Plasmodium falciparum PF3D7_0821500 (Ribosomal RNA small subunit methyltransferase NEP1, putative) [Q8IB49]

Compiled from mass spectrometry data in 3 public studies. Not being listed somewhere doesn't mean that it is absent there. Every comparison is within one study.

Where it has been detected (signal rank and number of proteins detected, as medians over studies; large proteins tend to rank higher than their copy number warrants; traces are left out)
  cultured cells | rank 1500 of 3500 (1 study)
  asexual blood stage (Plasmodium falciparum with Homo sapiens) | rank 3300 of 5900 (1 study)
  gametocytes | rank 2800 of 4300 (1 study)